Title: Gallus gallus SCRN1 (Uncharacterized protein)

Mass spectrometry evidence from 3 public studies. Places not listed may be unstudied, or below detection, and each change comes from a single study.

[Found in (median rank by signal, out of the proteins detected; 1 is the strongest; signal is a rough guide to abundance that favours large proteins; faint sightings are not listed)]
* midbrain	rank 1400 of 5800 (1 study)
* chondrogenic micromass culture	rank 2500 of 5900 (1 study)

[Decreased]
* chondrogenic micromass cultures from chicken embryonic limb bud chondroprogenitor cells | day 15 vs day 1 of chondrogenic culture | 1.9x (n=3)

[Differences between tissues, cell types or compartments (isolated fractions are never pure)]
* Gallus gallus embryo cells | migrasomes (collagen) vs cell body | 2x lower (n=3)
* Gallus gallus embryo cells | migrasomes (trypsin) vs cell body | 2.1x lower (n=2)